# Effect of 30 mM versus 5 mM glucose on metabolites of human stem cell-derived Schwann cells

Schwann cells derived from human pluripotent stem cells were kept for 72 hours in 30 mM glucose, to model the hyperglycemia of diabetes, or in 5 mM glucose as a control. Excess glucose in peripheral nerve is thought to harm Schwann cells partly through the polyol pathway and oxidative stress. Metabolites were profiled by gas chromatography-mass spectrometry.

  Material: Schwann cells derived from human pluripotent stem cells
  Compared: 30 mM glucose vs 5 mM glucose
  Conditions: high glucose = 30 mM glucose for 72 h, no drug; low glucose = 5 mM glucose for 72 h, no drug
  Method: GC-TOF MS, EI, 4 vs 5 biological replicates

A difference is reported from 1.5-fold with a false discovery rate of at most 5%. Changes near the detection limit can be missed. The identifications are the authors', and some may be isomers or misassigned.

Of 81 compounds tested, 4 were higher and 2 lower in “high glucose” than in “low glucose”.

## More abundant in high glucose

| name | factor | same direction in |
| --- | --- | --- |
| Glucose | 20-fold | 4/4 |
| Sorbitol | 7.4-fold | 4/4 |
| Glucose 6-phosphate | 5.6-fold | 4/4 |
| Pentadecanoic acid | 3.2-fold | 4/4 |

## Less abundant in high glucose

| name | factor | same direction in |
| --- | --- | --- |
| Ornithine | 1.8-fold | 4/4 |
| Citric acid | 1.6-fold | 4/4 |

Besides glucose itself, the largest rises are in sorbitol and glucose 6-phosphate, pointing to more flux through the polyol pathway and hexokinase when glucose is plentiful. Ornithine and citric acid fall only modestly.